Arabidopsis thaliana EMB140 – EMBRYO DEFECTIVE 140 [F4JQ75]

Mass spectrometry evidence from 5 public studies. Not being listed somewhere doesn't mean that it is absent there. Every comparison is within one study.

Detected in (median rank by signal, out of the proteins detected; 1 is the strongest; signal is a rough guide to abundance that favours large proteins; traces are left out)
whole plant | #3000 of 10000 (1 study)
mature pollen | #2200 of 3700 (1 study)
seed | #3400 of 7800 (1 study)
seedling | #3300 of 6800 (1 study)

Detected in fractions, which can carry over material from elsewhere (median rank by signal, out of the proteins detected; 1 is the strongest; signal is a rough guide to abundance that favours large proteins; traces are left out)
cell suspension culture, soluble fraction | #1700 of 6000 (1 study)